Title: At3g23180 (HR-like lesion-inducing protein-like protein), Arabidopsis thaliana

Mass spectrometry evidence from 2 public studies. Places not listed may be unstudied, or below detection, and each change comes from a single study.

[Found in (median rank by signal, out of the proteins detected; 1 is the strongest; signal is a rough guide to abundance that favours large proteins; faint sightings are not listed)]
seed: rank 3400 of 7800 (1 study)

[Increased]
10 mM KNO3 vs 1 mM KNO3, in Col-0 wild type — roots of 11-day-old Arabidopsis thaliana seedlings — 1.6-fold (n=4)
10 mM KNO3 vs 1 mM KNO3, in anac mutant — roots of 11-day-old Arabidopsis thaliana seedlings — 1.6-fold (n=3)